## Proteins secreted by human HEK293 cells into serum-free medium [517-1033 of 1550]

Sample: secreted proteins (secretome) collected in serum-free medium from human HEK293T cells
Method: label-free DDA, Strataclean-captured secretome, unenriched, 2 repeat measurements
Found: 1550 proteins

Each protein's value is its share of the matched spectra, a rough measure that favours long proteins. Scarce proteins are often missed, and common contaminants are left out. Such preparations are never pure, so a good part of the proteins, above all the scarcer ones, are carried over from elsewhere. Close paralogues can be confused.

| gene name | amount (ppm) | found in | known location |
| --- | --- | --- | --- |
| ULBP2 | 380 | 2/2 | cell membrane and endoplasmic reticulum |
| TUBB4B | 380 | 2/2 | cytoplasm and cytoskeleton |
| RPL11 | 380 | 2/2 | nucleus and nucleolus |
| NUCKS1 | 380 | 1/2 | nucleus and chromosome |
| PTGES3 | 380 | 2/2 | cytoplasm |
| CTPS1 | 380 | 2/2 | cytoplasm and cytosol |
| EIF1AY/EIF1AX | 380 | 2/2 | cytoplasm |
| RAB5C | 370 | 2/2 | cell membrane and early endosome membrane |
| B4GALT3 | 370 | 2/2 | Golgi |
| RPL7 | 370 | 2/2 | cytoplasm |
| SAMD9 | 370 | 2/2 | cytoplasm |
| NAMPT | 370 | 2/2 | nucleus and cytoplasm |
| CD55 | 370 | 2/2 | cell membrane and secreted |
| SEPTIN11 | 370 | 2/2 | cytoplasm and cytoskeleton |
| PSMC3 | 370 | 2/2 | cytoplasm and nucleus |
| CAPZA1 | 360 | 2/2 | cytoplasm and cytoskeleton |
| DNAJA2 | 360 | 2/2 | membrane |
| NUDC | 360 | 2/2 | cytoplasm and cytoskeleton |
| PSMD1 | 360 | 2/2 |  |
| ATXN10 | 360 | 2/2 | cytoplasm and perinuclear region |
| PTK7 | 360 | 2/2 | membrane and cell junction |
| SYNE2 | 360 | 2/2 | nucleus and sarcoplasmic reticulum membrane |
| VDAC1 | 360 | 2/2 | mitochondrion and cell membrane |
| TXNDC5 | 360 | 2/2 | endoplasmic reticulum |
| LMAN1 | 360 | 1/2 | endoplasmic reticulum and Golgi |
| RPL18A | 360 | 1/2 | cytoplasm |
| PSMD6 | 360 | 2/2 |  |
| RPS15A | 360 | 2/2 | cytoplasm and nucleus |
| HNRNPF | 360 | 2/2 | nucleus and nucleoplasm |
| DNASE2 | 360 | 2/2 | lysosome |
| NTN1 | 360 | 2/2 | secreted and cytoplasm |
| RAC1 | 360 | 2/2 | cell membrane and melanosome |
| KCTD12 | 350 | 2/2 | presynaptic cell membrane and postsynaptic cell membrane |
| SVEP1 | 350 | 2/2 | secreted and nucleus |
| PATJ | 350 | 2/2 | cell junction and tight junction |
| RHOA | 350 | 2/2 | cell membrane and cytoplasm |
| PPP1CB | 350 | 2/2 | cytoplasm and nucleus |
| ADAM15 | 350 | 2/2 | endomembrane system and cell junction |
| CSDE1 | 350 | 2/2 | cytoplasm and stress granule |
| PDCD5 | 350 | 2/2 |  |
| EIF3K | 350 | 2/2 | nucleus and cytoplasm |
| DDT | 350 | 2/2 | cytoplasm |
| IGFBPL1 | 340 | 1/2 | secreted |
| LARS1 | 340 | 1/2 | cytoplasm |
| TFRC | 340 | 2/2 | cell membrane and melanosome |
| MYL6 | 340 | 2/2 |  |
| PRPF19 | 340 | 2/2 | nucleus and nucleoplasm |
| CBR1 | 340 | 2/2 | cytoplasm |
| ACTN1 | 340 | 2/2 | cytoplasm and cytoskeleton |
| LOX | 340 | 2/2 | secreted and extracellular space |
| TRAP1 | 340 | 2/2 | mitochondrion |
| EIF3M | 340 | 2/2 | cytoplasm |
| TUFM | 340 | 2/2 | mitochondrion |
| EEF1D | 340 | 2/2 | nucleus |
| SBDS | 340 | 2/2 | cytoplasm and nucleus |
| PTX3 | 330 | 2/2 | secreted |
| RPS10 | 330 | 2/2 | cytoplasm and nucleus |
| KARS1 | 330 | 2/2 | cytoplasm and cytosol |
| RPL10 | 330 | 1/2 | cytoplasm |
| RPL7A | 330 | 1/2 | cytoplasm |
| TGFB1 | 330 | 1/2 | secreted and extracellular space |
| COL6A2 | 330 | 1/2 | secreted and extracellular space |
| DDX1 | 330 | 1/2 | nucleus and cytoplasm |
| RPL18 | 330 | 1/2 | cytoplasm and cytosol |
| PCBP2 | 330 | 2/2 | nucleus and cytoplasm |
| PSMA6 | 330 | 2/2 | cytoplasm and nucleus |
| SHMT2 | 330 | 2/2 | mitochondrion and cytoplasm |
| PRDX3 | 330 | 2/2 | mitochondrion and cytoplasm |
| SRP68 | 330 | 2/2 | cytoplasm and nucleus |
| SET | 330 | 2/2 | cytoplasm and cytosol |
| COPB1 | 320 | 2/2 | cytoplasm and Golgi |
| CALU | 320 | 2/2 | endoplasmic reticulum and Golgi |
| HS6ST1 | 320 | 2/2 | membrane |
| LIPA | 320 | 2/2 | lysosome |
| SRSF1 | 320 | 2/2 | cytoplasm and nucleus |
| HTRA3 | 320 | 2/2 | secreted |
| BAZ1A | 320 | 2/2 | nucleus |
| HDGFL2 | 320 | 2/2 | nucleus and cytoplasm |
| TMED4 | 310 | 2/2 | endoplasmic reticulum |
| CD9 | 310 | 2/2 | cell membrane and membrane |
| ITM2B | 310 | 2/2 | Golgi and cell membrane |
| GAS6 | 310 | 2/2 | secreted |
| TSN | 310 | 2/2 | cytoplasm and nucleus |
| RNH1 | 310 | 2/2 | cytoplasm and nucleus |
| PLXNB2 | 310 | 2/2 | cell membrane |
| ENO3 | 310 | 2/2 | cytoplasm |
| MEGF8 | 300 | 1/2 | membrane |
| SF3B1 | 300 | 1/2 | nucleus |
| FLNB | 300 | 1/2 | cytoplasm and cell cortex |
| CAP1 | 300 | 1/2 | cell membrane |
| PSMD13 | 300 | 2/2 |  |
| COL1A1 | 300 | 2/2 | secreted and extracellular space |
| PPAT | 300 | 2/2 |  |
| ARF4 | 300 | 2/2 | Golgi and membrane |
| BMP7 | 300 | 2/2 | secreted |
| IGF2BP1 | 300 | 2/2 | nucleus and cytoplasm |
| ATP1B3 | 300 | 2/2 | apical cell membrane and basolateral cell membrane |
| EIF2S1 | 300 | 2/2 | cytoplasm and stress granule |
| USP14 | 300 | 2/2 | cytoplasm and cell membrane |
| ACTR2 | 300 | 2/2 | cytoplasm and cytoskeleton |
| UBE2N | 300 | 2/2 | nucleus and cytoplasm |
| STMN1 | 300 | 2/2 | cytoplasm and cytoskeleton |
| IPO9 | 300 | 2/2 | cytoplasm and nucleus |
| ADAM17 | 300 | 2/2 | cell membrane |
| WARS1 | 300 | 2/2 | cytoplasm |
| IPO4 | 300 | 2/2 | cytoplasm and nucleus |
| SNRPA1 | 300 | 2/2 | nucleus |
| EIF3CL/EIF3C | 290 | 2/2 | cytoplasm |
| SYNCRIP | 290 | 2/2 | cytoplasm and microsome |
| MATR3 | 290 | 2/2 | nucleus |
| CBS | 290 | 1/2 | cytoplasm and nucleus |
| GCNT1 | 290 | 1/2 | Golgi |
| CAD | 290 | 1/2 | cytoplasm and nucleus |
| HNRNPL | 290 | 1/2 | nucleus and nucleoplasm |
| ERP44 | 290 | 2/2 | endoplasmic reticulum |
| PSMB3 | 290 | 2/2 | cytoplasm and nucleus |
| MCFD2 | 290 | 2/2 | endoplasmic reticulum and Golgi |
| CCDC168 | 290 | 2/2 | membrane |
| IFI30 | 290 | 2/2 | secreted and lysosome |
| UBE2D3 | 290 | 2/2 | cell membrane and endosome membrane |
| HS6ST2 | 290 | 2/2 | membrane |
| DYNLL1 | 280 | 2/2 | cytoplasm and cytoskeleton |
| VPS26A | 280 | 2/2 | cytoplasm and endosome membrane |
| EPHA6 | 280 | 2/2 | membrane |
| SRM | 280 | 2/2 |  |
| QARS1 | 280 | 2/2 | cytoplasm and cytosol |
| HNRNPA3 | 280 | 2/2 | nucleus |
| BPNT2 | 280 | 2/2 | Golgi |
| OLA1 | 280 | 2/2 | cytoplasm and nucleus |
| SULF2 | 280 | 1/2 | endoplasmic reticulum and Golgi |
| RNASE4 | 280 | 1/2 | secreted |
| FUS | 280 | 1/2 | nucleus |
| RPS15 | 280 | 1/2 | cytoplasm |
| GLOD4 | 280 | 2/2 | mitochondrion |
| TPR | 280 | 2/2 | nucleus and nuclear pore complex |
| PSMB4 | 280 | 2/2 | cytoplasm and nucleus |
| CDC42 | 270 | 2/2 | cell membrane and cytoplasm |
| HEATR3 | 270 | 2/2 |  |
| ASPM | 270 | 2/2 | cytoplasm and cytoskeleton |
| PSMA2 | 270 | 2/2 | cytoplasm and nucleus |
| DARS1 | 270 | 2/2 | cytoplasm and cytosol |
| DIPK2A | 270 | 2/2 | cytoplasmic vesicle and copi-coated vesicle |
| ADSL | 270 | 2/2 |  |
| PCLO | 270 | 2/2 | presynaptic active zone |
| TOR1B | 270 | 2/2 | endoplasmic reticulum and nucleus |
| GDI1 | 270 | 2/2 | cytoplasm and Golgi |
| MCM2 | 270 | 2/2 | nucleus and chromosome |
| LAMA3 | 270 | 2/2 | secreted and extracellular space |
| DNAJC8 | 270 | 2/2 | nucleus |
| GJA1 | 260 | 1/2 | cell membrane and cell junction |
| MAPRE1 | 260 | 1/2 | cytoplasm and cytoskeleton |
| RPL26 | 260 | 1/2 | cytoplasm |
| RPL15 | 260 | 1/2 | cytoplasm |
| RPL8 | 260 | 1/2 | cytoplasm |
| TOMM22 | 260 | 2/2 | mitochondrion |
| CCDC88C | 260 | 2/2 | cytoplasm and cell junction |
| DNAH17 | 260 | 2/2 | cytoplasm and cytoskeleton |
| GLRX3 | 260 | 2/2 | cytoplasm and cytosol |
| PSMC5 | 260 | 2/2 | cytoplasm and nucleus |
| SLC16A1 | 260 | 2/2 | cell membrane and basolateral cell membrane |
| AP1B1 | 260 | 2/2 | Golgi and cytoplasmic vesicle |
| PSMD12 | 260 | 2/2 |  |
| PSMC2 | 260 | 2/2 | cytoplasm |
| PSMD3 | 260 | 2/2 |  |
| IL1RAP | 260 | 2/2 | cell membrane and secreted |
| COMP | 260 | 2/2 | secreted and extracellular space |
| EIF4H | 250 | 2/2 | cytoplasm and perinuclear region |
| PSMC4 | 250 | 2/2 | cytoplasm and nucleus |
| SFPQ | 250 | 2/2 | nucleus and cytoplasm |
| PRPF8 | 250 | 2/2 | nucleus |
| CORO1C | 250 | 2/2 | cell membrane and cell projection |
| YBX1 | 250 | 2/2 | cytoplasm and nucleus |
| H1-4 | 250 | 1/2 | nucleus and chromosome |
| APEX1 | 250 | 1/2 | nucleus and nucleolus |
| PDGFRL | 250 | 1/2 | secreted |
| GALNT10 | 250 | 1/2 | Golgi |
| PCSK6 | 250 | 1/2 | secreted and endoplasmic reticulum |
| RPL21 | 250 | 1/2 | cytoplasm and cytosol |
| DNHD1 | 250 | 2/2 | cell projection and cilium |
| SDAD1 | 250 | 2/2 | nucleus and nucleolus |
| SPAG17 | 250 | 2/2 | cytoplasm and cytoskeleton |
| UBE2M | 250 | 2/2 |  |
| PSMB2 | 250 | 2/2 | cytoplasm and nucleus |
| SNRPGP15/SNRPG | 240 | 2/2 | nucleus |
| PSMB7 | 240 | 2/2 | cytoplasm and nucleus |
| EMILIN3 | 240 | 2/2 | secreted and extracellular space |
| HARS1 | 240 | 2/2 | cytoplasm |
| CDON | 240 | 2/2 | cell membrane |
| SEMA3A | 240 | 2/2 | secreted |
| DNAH5 | 240 | 2/2 | cytoplasm and cytoskeleton |
| ARPC2 | 240 | 2/2 | cytoplasm and cytoskeleton |
| SNRNP70 | 240 | 2/2 | nucleus and nucleoplasm |
| HDAC2 | 240 | 1/2 | nucleus and cytoplasm |
| DDX21 | 240 | 1/2 | nucleus and nucleolus |
| DIS3 | 240 | 1/2 | cytoplasm and nucleus |
| XYLT2 | 240 | 1/2 | Golgi and secreted |
| MCM4 | 240 | 1/2 | nucleus and chromosome |
| ACAT1 | 240 | 2/2 | mitochondrion |
| TBCA | 230 | 2/2 | cytoplasm and cytoskeleton |
| VPS4A | 230 | 2/2 | late endosome membrane and midbody |
| CFL2 | 230 | 2/2 | nucleus and cytoplasm |
| CBX5 | 230 | 2/2 | nucleus and chromosome |
| CD109 | 230 | 2/2 | cell membrane |
| ANP32B | 230 | 2/2 | nucleus and cytoplasm |
| MAN1A2 | 230 | 2/2 | Golgi |
| LRPPRC | 230 | 2/2 | mitochondrion and nucleus |
| GRB2 | 230 | 2/2 | nucleus and cytoplasm |
| VWA1 | 230 | 2/2 | secreted and extracellular space |
| HADH | 230 | 2/2 | mitochondrion |
| ATP6V1A | 230 | 2/2 | cytoplasm and cytosol |
| RPS21 | 230 | 2/2 | cytoplasm and cytosol |
| MET | 230 | 2/2 | membrane and secreted |
| EPB41L2 | 220 | 1/2 | cytoplasm and cytoskeleton |
| FBLN2 | 220 | 1/2 | secreted and extracellular space |
| RPL17 | 220 | 1/2 | cytoplasm |
| OSBPL6 | 220 | 2/2 | cytoplasm and cytosol |
| RTRAF | 220 | 2/2 | nucleus and cytoplasm |
| UNC13A | 220 | 2/2 | cytoplasm and cell membrane |
| HINT1 | 220 | 2/2 | cytoplasm and nucleus |
| PRDX5 | 220 | 2/2 | mitochondrion and cytoplasm |
| EHD1 | 220 | 2/2 | recycling endosome membrane and early endosome membrane |
| SAE1 | 220 | 2/2 | nucleus |
| UNC13B | 220 | 2/2 | cytoplasm and membrane |
| IRS4 | 220 | 2/2 | cell membrane |
| MGAT4B | 220 | 2/2 | Golgi |
| ALDH9A1 | 220 | 2/2 | cytoplasm and cytosol |
| RPN2 | 220 | 2/2 | endoplasmic reticulum |
| UBE2K | 220 | 2/2 | cytoplasm |
| GLB1 | 220 | 2/2 | lysosome and cytoplasm |
| NUDT21 | 220 | 2/2 | nucleus and cytoplasm |
| UGGT1 | 220 | 2/2 | endoplasmic reticulum |
| XPO5 | 210 | 2/2 | nucleus and cytoplasm |
| API5 | 210 | 2/2 | nucleus and cytoplasm |
| RPS13 | 210 | 2/2 | cytoplasm and nucleus |
| TMEM132A | 210 | 2/2 | Golgi and endoplasmic reticulum |
| RPL13 | 210 | 1/2 | cytoplasm |
| XYLT1 | 210 | 1/2 | Golgi and secreted |
| FSCN1 | 210 | 1/2 | cytoplasm and cytosol |
| UNC5C | 210 | 1/2 | cell membrane and cell surface |
| SEMA6A | 210 | 1/2 | cell membrane |
| PCOLCE | 210 | 1/2 | secreted |
| CHST12 | 210 | 1/2 | Golgi |
| FAT4 | 210 | 1/2 | membrane |
| ADGRL2 | 210 | 1/2 | postsynaptic cell membrane |
| F13A1 | 210 | 2/2 | cytoplasm and secreted |
| PIK3CA | 210 | 2/2 |  |
| SNRPF | 210 | 2/2 | cytoplasm and cytosol |
| UBE2V1 | 210 | 2/2 | nucleus |
| PDHB | 210 | 2/2 | mitochondrion |
| TIA1 | 210 | 2/2 | nucleus and cytoplasm |
| XPOT | 210 | 2/2 | nucleus and cytoplasm |
| SLC25A3 | 210 | 2/2 | mitochondrion |
| MYH11 | 200 | 2/2 | melanosome |
| RPL38 | 200 | 2/2 | cytoplasm |
| JMJD1C | 200 | 2/2 | nucleus |
| COLGALT1 | 200 | 2/2 | endoplasmic reticulum |
| GNB1 | 200 | 2/2 |  |
| CTSB | 200 | 2/2 | lysosome and melanosome |
| RCN1 | 200 | 2/2 | endoplasmic reticulum |
| HSD17B10 | 200 | 2/2 | mitochondrion |
| FAT3 | 200 | 2/2 | membrane |
| CHST10 | 200 | 2/2 | Golgi |
| UBE2L3 | 200 | 2/2 | nucleus and cytoplasm |
| MCTS1 | 200 | 2/2 | cytoplasm |
| UQCRC1 | 200 | 2/2 | mitochondrion |
| PLA2G15 | 200 | 2/2 | lysosome and secreted |
| NARS1 | 200 | 2/2 | cytoplasm |
| SIAE | 200 | 2/2 | lysosome and cytoplasm |
| GRWD1 | 200 | 2/2 | nucleus and nucleolus |
| VARS1 | 200 | 2/2 |  |
| RPS23 | 200 | 2/2 | cytoplasm and cytosol |
| RDX | 200 | 1/2 | cell membrane and cytoplasm |
| PDCD6IP | 200 | 1/2 | cytoplasm and cytosol |
| CTNNA1 | 200 | 1/2 | cytoplasm and cytoskeleton |
| CFB | 200 | 1/2 | secreted and cell surface |
| RPL28 | 200 | 1/2 | cytoplasm |
| SAR1A | 200 | 1/2 | endoplasmic reticulum and Golgi |
| ARPC4 | 190 | 2/2 | cytoplasm and cytoskeleton |
| ATG7 | 190 | 2/2 | cytoplasm and preautophagosomal structure |
| HSP90AB2P | 190 | 2/2 | cytoplasm |
| PTPN23 | 190 | 2/2 | nucleus and cytoplasm |
| TMED10 | 190 | 2/2 | endoplasmic reticulum and Golgi |
| RANBP2 | 190 | 2/2 | nucleus and nuclear pore complex |
| PPA2 | 190 | 2/2 | mitochondrion |
| RAB11A/RAB11B | 190 | 2/2 | cell membrane and endosome membrane |
| HLA-A | 190 | 2/2 | cell membrane and endoplasmic reticulum |
| MAGOH/MAGOHB | 190 | 2/2 | nucleus and cytoplasm |
| CD276 | 190 | 2/2 | membrane |
| COL14A1 | 190 | 2/2 | secreted and extracellular space |
| PLOD2 | 190 | 2/2 | rough endoplasmic reticulum membrane |
| ETFA | 190 | 2/2 | mitochondrion |
| TXNRD1 | 190 | 2/2 | cytoplasm and nucleus |
| SFXN1 | 190 | 2/2 | mitochondrion |
| RAB35 | 190 | 2/2 | cell membrane and membrane |
| DDX6 | 190 | 2/2 | cytoplasm and p-body |
| USP39 | 190 | 2/2 | nucleus |
| AHSA1 | 190 | 2/2 | cytoplasm and cytosol |
| DNM1L | 190 | 2/2 | cytoplasm and cytosol |
| OTUB1 | 190 | 2/2 | cytoplasm |
| HSPA4L | 190 | 2/2 | cytoplasm and nucleus |
| ABCE1 | 190 | 2/2 | cytoplasm and mitochondrion |
| FARSB | 190 | 2/2 | cytoplasm |
| MCM5 | 190 | 2/2 | nucleus and chromosome |
| WDR12 | 190 | 2/2 | nucleus and nucleolus |
| SFRP1 | 190 | 1/2 | secreted |
| H3C1 | 190 | 1/2 | nucleus and chromosome |
| CNBP | 190 | 1/2 | nucleus and cytoplasm |
| COL2A1 | 190 | 1/2 | secreted and extracellular space |
| UCHL3 | 190 | 1/2 | cytoplasm |
| ACTR3 | 190 | 1/2 | cytoplasm and cytoskeleton |
| GSPT1 | 190 | 1/2 |  |
| EIF2S2 | 190 | 1/2 | cytoplasm and cytosol |
| CILP2 | 190 | 1/2 | secreted and extracellular space |
| HPS3 | 180 | 2/2 | cytoplasm and cytosol |
| CEP170 | 180 | 2/2 | cytoplasm and cytoskeleton |
| LMNA | 180 | 2/2 | nucleus and nucleoplasm |
| UCHL1 | 180 | 2/2 | cytoplasm and endoplasmic reticulum |
| TXNDC17 | 180 | 2/2 | cytoplasm |
| BCAP31 | 180 | 2/2 | endoplasmic reticulum |
| ALDOC | 180 | 2/2 |  |
| DUT | 180 | 2/2 | nucleus and mitochondrion |
| CSMD2 | 180 | 2/2 | cell membrane |
| ANK2 | 180 | 2/2 | cytoplasm and cytoskeleton |
| ADH5 | 180 | 2/2 | cytoplasm |
| AIFM1 | 180 | 2/2 | mitochondrion and cytoplasm |
| EPHA10 | 180 | 2/2 | cell membrane and secreted |
| HMGCS1 | 180 | 2/2 | cytoplasm |
| ERP29 | 180 | 2/2 | endoplasmic reticulum and melanosome |
| KPNA3 | 180 | 2/2 | cytoplasm and nucleus |
| GSTO1 | 180 | 2/2 | cytoplasm and cytosol |
| LDHAL6B | 180 | 2/2 |  |
| GFPT1 | 180 | 2/2 |  |
| SPRING1 | 180 | 2/2 | Golgi |
| PFDN2 | 180 | 2/2 | nucleus and cytoplasm |
| GNAI3 | 180 | 2/2 | cytoplasm and cell membrane |
| RPA1 | 180 | 2/2 | nucleus and pml body |
| FSIP2 | 170 | 2/2 |  |
| PSMB6 | 170 | 2/2 | cytoplasm and nucleus |
| RCC1 | 170 | 2/2 | nucleus and chromosome |
| EIF1 | 170 | 2/2 | cytoplasm |
| LRP11 | 170 | 2/2 | membrane |
| SAFB | 170 | 2/2 | nucleus |
| NUDT5 | 170 | 2/2 | nucleus |
| CELSR2 | 170 | 2/2 | cell membrane |
| HNRNPDL | 170 | 2/2 | nucleus and cytoplasm |
| RACGAP1 | 170 | 1/2 | nucleus and cytoplasm |
| CLIC4 | 170 | 1/2 | cytoplasm and cytoskeleton |
| SEMA3G | 170 | 1/2 | secreted |
| BROX | 170 | 1/2 | nucleus |
| CHORDC1 | 170 | 1/2 |  |
| IPO11 | 170 | 1/2 | cytoplasm and nucleus |
| EMILIN2 | 170 | 1/2 | secreted and extracellular space |
| ROBO1 | 170 | 1/2 | cell membrane and cell projection |
| G3BP1 | 170 | 1/2 | cytoplasm and cytosol |
| IST1 | 170 | 1/2 | cytoplasmic vesicle and cytoplasm |
| USP7 | 170 | 1/2 | nucleus and cytoplasm |
| TOP2A | 170 | 1/2 | cytoplasm and nucleus |
| ELAVL1 | 170 | 1/2 | cytoplasm and nucleus |
| S100A11 | 170 | 2/2 | cytoplasm and nucleus |
| VPS13C | 170 | 2/2 | mitochondrion and lipid droplet |
| ACTR1A | 170 | 2/2 | cytoplasm and cytoskeleton |
| CALR | 170 | 2/2 | endoplasmic reticulum and cytoplasm |
| H2AZ1/H2AZ2 | 160 | 2/2 | nucleus and chromosome |
| NAA50 | 160 | 2/2 | cytoplasm and nucleus |
| MTAP | 160 | 2/2 | cytoplasm and nucleus |
| DSTN | 160 | 2/2 |  |
| VDAC3 | 160 | 2/2 | mitochondrion and membrane |
| FABP5 | 160 | 2/2 | cytoplasm and nucleus |
| SUMO3/SUMO2 | 160 | 2/2 | cytoplasm and nucleus |
| WDR77 | 160 | 2/2 | nucleus and cytoplasm |
| CKMT1A | 160 | 2/2 | mitochondrion |
| CSF1 | 160 | 2/2 | cell membrane and secreted |
| PSMD14 | 160 | 2/2 |  |
| DOP1B | 160 | 2/2 | early endosome membrane and Golgi |
| BPNT1 | 160 | 2/2 |  |
| RPL34 | 160 | 2/2 | cytoplasm and cytosol |
| ACO2 | 160 | 2/2 | mitochondrion |
| PSMC1 | 160 | 2/2 | cytoplasm and nucleus |
| RPS27 | 160 | 2/2 | cytoplasm and nucleus |
| NAA15 | 160 | 2/2 | cytoplasm and nucleus |
| SNRPD1 | 160 | 2/2 | cytoplasm and cytosol |
| RPS20 | 160 | 2/2 | cytoplasm |
| NECTIN2 | 160 | 1/2 | cell membrane |
| RPL31 | 160 | 1/2 | cytoplasm |
| CUL4B | 160 | 1/2 | cytoplasm and nucleus |
| KIF23 | 160 | 1/2 | nucleus and cytoplasm |
| GALNT6 | 160 | 1/2 | Golgi |
| CHPF | 160 | 1/2 | Golgi and cytoplasm |
| SLITRK5 | 160 | 1/2 | membrane |
| CNTN1 | 160 | 1/2 | cell membrane |
| ECI1 | 150 | 2/2 | mitochondrion |
| LONP1 | 150 | 2/2 | mitochondrion |
| MRPL12 | 150 | 2/2 | mitochondrion |
| ALDH18A1 | 150 | 2/2 | mitochondrion |
| SYNE1 | 150 | 2/2 | nucleus and cytoplasm |
| KIF14 | 150 | 2/2 | nucleus and cytoplasm |
| TUBA1C | 150 | 2/2 | cytoplasm and cytoskeleton |
| ELOC | 150 | 2/2 | nucleus |
| PPM1L | 150 | 2/2 | membrane |
| JAM3 | 150 | 2/2 | cell membrane and cell junction |
| BZW2 | 150 | 2/2 | cytoplasm |
| OSTN | 150 | 2/2 | secreted |
| PYGB | 150 | 2/2 |  |
| SMS | 150 | 2/2 |  |
| RPL22 | 150 | 2/2 | cytoplasm |
| HADHA | 150 | 2/2 | mitochondrion |
| BUB3 | 150 | 2/2 | nucleus and chromosome |
| PSMC6 | 150 | 2/2 | cytoplasm and nucleus |
| TSPAN7 | 150 | 2/2 | membrane |
| GCN1 | 150 | 2/2 | cytoplasm |
| SUGT1 | 150 | 2/2 | cytoplasm and nucleus |
| OAT | 150 | 2/2 | mitochondrion |
| MARS1 | 150 | 2/2 | cytoplasm and cytosol |
| NAE1 | 150 | 2/2 | cell membrane |
| COPG1 | 150 | 2/2 | cytoplasm and Golgi |
| RYR1 | 150 | 2/2 | sarcoplasmic reticulum membrane |
| FEN1 | 150 | 2/2 | nucleus and nucleolus |
| CDC42BPB | 150 | 2/2 | cytoplasm and cell membrane |
| RPS14 | 150 | 2/2 | cytoplasm and nucleus |
| VPS13D | 150 | 2/2 |  |
| DIP2B | 150 | 1/2 | cell projection and dendrite |
| CEP55 | 150 | 1/2 | cytoplasm and cytoskeleton |
| RPS24 | 150 | 1/2 | cytoplasm and nucleus |
| MAN2B1 | 150 | 1/2 | lysosome |
| TTLL12 | 150 | 1/2 | cytoplasm and midbody |
| CA11 | 150 | 1/2 | secreted |
| PTPRU | 150 | 1/2 | cell junction and cell membrane |
| SFRP2 | 150 | 1/2 | secreted |
| RPL19 | 150 | 1/2 | cytoplasm |
| HMGB2 | 150 | 1/2 | nucleus and chromosome |
| IGSF3 | 150 | 1/2 | membrane |
| RNPEP | 150 | 1/2 | secreted |
| HNRNPAB | 150 | 1/2 | nucleus and cytoplasm |
| ATP5F1C | 140 | 1/2 | mitochondrion |
| MDN1 | 140 | 1/2 | nucleus and nucleolus |
| H2AX | 140 | 2/2 | nucleus and chromosome |
| PLS1 | 140 | 2/2 | cytoplasm and cell projection |
| EIF6 | 140 | 2/2 | cytoplasm and nucleus |
| DLD | 140 | 2/2 | mitochondrion and nucleus |
| NUP93 | 140 | 2/2 | nucleus and nuclear pore complex |
| TMF1 | 140 | 2/2 | cytoplasm and nucleus |
| SMC3 | 140 | 2/2 | nucleus and chromosome |
| NUTF2 | 140 | 2/2 | cytoplasm and cytosol |
| APOD | 140 | 2/2 | secreted |
| MYO1D | 140 | 2/2 | cytoplasm and perikaryon |
| CRYZ | 140 | 2/2 | cytoplasm |
| ADM | 140 | 2/2 | secreted |
| PAMR1 | 140 | 2/2 | secreted |
| NAXE | 140 | 2/2 | mitochondrion and secreted |
| PITPNB | 140 | 2/2 | Golgi and endoplasmic reticulum |
| CDKN2A | 140 | 2/2 | cytoplasm and nucleus |
| CPD | 140 | 2/2 | cell membrane |
| MCM7 | 140 | 2/2 | nucleus and chromosome |
| G6PD | 130 | 2/2 | cytoplasm and cytosol |
| EIF3G | 130 | 2/2 | cytoplasm and nucleus |
| ZZEF1 | 130 | 2/2 |  |
| EIF3E | 130 | 2/2 | cytoplasm and nucleus |
| POTEE | 130 | 2/2 |  |
| RAB2A | 130 | 2/2 | endoplasmic reticulum and melanosome |
| CDK1 | 130 | 2/2 | nucleus and cytoplasm |
| CTSA | 130 | 2/2 | lysosome |
| NCR3LG1 | 130 | 2/2 | cell membrane |
| KMT2D | 130 | 2/2 | nucleus |
| FAM20B | 130 | 2/2 | Golgi |
| RPL37A | 130 | 1/2 | cytoplasm |
| RPA3 | 130 | 1/2 | nucleus |
| NELL1 | 130 | 1/2 | cytoplasm and nucleus |
| CYP2E1 | 130 | 1/2 | endoplasmic reticulum and microsome membrane |
| SUB1 | 130 | 1/2 | nucleus |
| SDK2 | 130 | 1/2 | cell membrane and synapse |
| SEMA3E | 130 | 1/2 | secreted |
| DHX15 | 130 | 1/2 | nucleus and nucleolus |
| CLEC3B | 130 | 1/2 | secreted |
| NT5DC1 | 130 | 1/2 |  |
| LTBP3 | 130 | 1/2 | secreted and extracellular space |
| LAMA2 | 130 | 1/2 | secreted and extracellular space |
| CBX3 | 130 | 1/2 | nucleus |
| FHL1 | 130 | 1/2 | cytoplasm and nucleus |
| TMPO | 130 | 1/2 | nucleus and chromosome |
| SMC4 | 130 | 1/2 | nucleus and cytoplasm |
| LUC7L2 | 130 | 1/2 | nucleus and nucleoplasm |
| ELOB | 130 | 2/2 | nucleus |
| MYO5A | 130 | 2/2 |  |
| CENPF | 130 | 2/2 | cytoplasm and perinuclear region |
| PCNT | 120 | 2/2 | cytoplasm and cytoskeleton |
| HSP90AB4P | 120 | 2/2 | cytoplasm |
| CLIP1 | 120 | 2/2 | cytoplasm and cytoskeleton |
| FERMT2 | 120 | 2/2 | cytoplasm and cell cortex |
| CEP350 | 120 | 2/2 | cytoplasm and cytoskeleton |
| FNDC1 | 120 | 2/2 | secreted |
| APRT | 120 | 2/2 | cytoplasm |
| CUL1 | 120 | 2/2 |  |
| OBSCN | 120 | 2/2 | cytoplasm and myofibril |
| AKR1A1 | 120 | 2/2 | cytoplasm and cytosol |
| BLTP1 | 120 | 2/2 | cell membrane and endoplasmic reticulum |
| BOLA2 | 120 | 2/2 | cytoplasm and nucleus |
| GALNT4 | 120 | 2/2 | Golgi |
| CELSR1 | 120 | 2/2 | cell membrane |
| SEPTIN7 | 120 | 2/2 | cytoplasm and chromosome |
| TBCB | 120 | 2/2 | cytoplasm and cytoskeleton |
| CHST3 | 120 | 2/2 | Golgi |
| CSTB | 120 | 2/2 | cytoplasm and nucleus |
| PPP2CA | 120 | 2/2 | cytoplasm and nucleus |
| ISOC1 | 120 | 2/2 |  |
| EIF3D | 120 | 2/2 | cytoplasm |
| SEC23A | 120 | 2/2 | cytoplasmic vesicle and copii-coated vesicle membrane |
| MANEAL | 120 | 2/2 | Golgi |
| BMP2 | 120 | 1/2 | secreted |
| RBM3 | 120 | 1/2 | nucleus and cytoplasm |
| NBL1 | 120 | 1/2 | secreted |
| HERC2 | 120 | 1/2 | cytoplasm and cytoskeleton |
| CBX1 | 120 | 1/2 | nucleus |
| GTF2I | 120 | 1/2 | cytoplasm and nucleus |
| COL3A1 | 120 | 1/2 | secreted and extracellular space |
| SLC39A10 | 120 | 1/2 | cell membrane and apical cell membrane |
| RPL27A | 120 | 1/2 | cytoplasm |
| AKAP9 | 120 | 1/2 | Golgi and cytoplasm |